Tb927.6.4970 – serine/arginine-rich protein specific kinase SRPK, putative, Trypanosoma brucei

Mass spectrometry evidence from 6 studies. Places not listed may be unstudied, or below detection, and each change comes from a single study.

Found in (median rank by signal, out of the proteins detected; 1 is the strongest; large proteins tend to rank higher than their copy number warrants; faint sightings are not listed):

- bloodstream form  #840 of 3900 (1 study)
- cultured cells  #1300 of 3700 (4 studies, 960 to 1500)

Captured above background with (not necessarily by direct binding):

- Alba4::APEX2 pull-down in TbDYRK knockout vs parental line without tag, late infection [streptavidin pull-downs after APEX2 proximity labelling in Trypanosoma brucei bloodstream forms purified from infected mice]: 2.6x (n=3)